arcA – Arginine deiminase, Staphylococcus aureus

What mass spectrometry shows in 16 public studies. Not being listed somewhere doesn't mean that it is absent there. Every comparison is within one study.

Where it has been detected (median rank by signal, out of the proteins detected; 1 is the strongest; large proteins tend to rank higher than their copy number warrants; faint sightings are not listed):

cultured cells — rank 420 of 1200 (10 studies, middle half 170 to 610)

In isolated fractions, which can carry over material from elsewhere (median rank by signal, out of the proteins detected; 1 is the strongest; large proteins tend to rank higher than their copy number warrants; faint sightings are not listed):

cultured cells, insoluble fraction — rank 100 of 600 (1 study)

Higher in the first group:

sorafenib-resistant isolate (3rd) vs wild type, in Staphylococcus aureus NCTC 8325 cells grown in B medium: 20× (n=4)
A549 cell infection environment vs TSB medium, in ciprofloxacin-sensitive Staphylococcus aureus (strain NCTC 8325 background): 3.9× (n=3)
monensin-resistant mutant 3 vs susceptible parent strain, in Staphylococcus aureus USA300 JE2 strains grown in Mueller-Hinton broth: 5× (n=2)
monensin-resistant mutant 4 vs susceptible parent strain, in Staphylococcus aureus USA300 JE2 strains grown in Mueller-Hinton broth: 2.2× (n=2)
3.13 µM I16 vs DMSO, stationary phase, in Staphylococcus aureus NCTC 8325 cultures in stationary growth phase: 1.6× (n=3)
6 µM L15 (5 h) vs DMSO, in Staphylococcus aureus USA300 Lac (JE2) cells: 5× (n=4)
6 h vs 3 h of growth, in cells of Staphylococcus aureus USA300 LAC grown in TSB: 15× (n=4)
16 h vs 3 h of growth, in cells of Staphylococcus aureus USA300 LAC grown in TSB: 40× (n=4)
growth in milk vs growth on BHI, in Staphylococcus aureus JE2 (MRSA) cultures grown on agar: quantified only in Milk (n=5)

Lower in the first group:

pooled human serum (2 h) vs RPMI 1640 medium (2 h), in Staphylococcus aureus strain BPH2760 cultured cells: 1.9× (n=6)
pooled human serum (2 h) vs RPMI 1640 medium (2 h), in Staphylococcus aureus strain BPH2819 cultured cells: 1.6× (n=6)